Uncharacterized protein (5577289), Aedes aegypti

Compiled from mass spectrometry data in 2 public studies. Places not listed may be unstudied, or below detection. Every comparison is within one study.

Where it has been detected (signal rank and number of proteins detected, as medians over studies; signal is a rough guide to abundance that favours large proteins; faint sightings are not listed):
  midgut	no. 440 of 2900 (1 study)
  embryo (Aedes aegypti with Wolbachia pipientis)	no. 520 of 1000 (1 study)
  testis (Aedes aegypti with Wolbachia pipientis)	no. 1400 of 2400 (1 study)